# Flavobacterium johnsoniae Copper-containing nitrite reductase (Fjoh_2418)

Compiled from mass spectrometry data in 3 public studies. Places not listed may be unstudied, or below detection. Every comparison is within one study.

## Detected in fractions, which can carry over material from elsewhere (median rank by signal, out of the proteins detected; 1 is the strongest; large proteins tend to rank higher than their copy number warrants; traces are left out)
- cultured cells, membranes: no. 61 of 1700 (2 studies, 29 to 93)
- cultured cells, soluble fraction: no. 120 of 2400 (1 study)
- cultured cells, outer membrane: no. 160 of 1800 (1 study)

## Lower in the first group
- BamA depletion (aTC removed 6 h) vs BamA induced (with aTC) [membranes of Flavobacterium johnsoniae UW101 bamA depletion strain grown in CYE medium]: 6.8-fold (n=3)